Canis lupus UQCR10 – Ubiquinol-cytochrome c reductase, complex III subunit X

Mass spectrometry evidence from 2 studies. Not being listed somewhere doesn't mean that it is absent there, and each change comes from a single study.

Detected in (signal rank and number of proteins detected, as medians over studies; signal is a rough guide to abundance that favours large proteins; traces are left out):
* endothelial colony-forming cells; no. 2300 of 7200 (1 study)

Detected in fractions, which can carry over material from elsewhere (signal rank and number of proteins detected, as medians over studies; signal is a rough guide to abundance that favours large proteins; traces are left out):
* distal colon, mucus; no. 310 of 3600 (1 study)
* proximal colon, mucus; no. 300 of 3200 (1 study)
* duodenum, mucus; no. 350 of 3300 (1 study)
* jejunum, mucus; no. 370 of 3500 (1 study)
* ileum, mucus; no. 420 of 3100 (1 study)
* cecum, mucus; no. 400 of 2700 (1 study)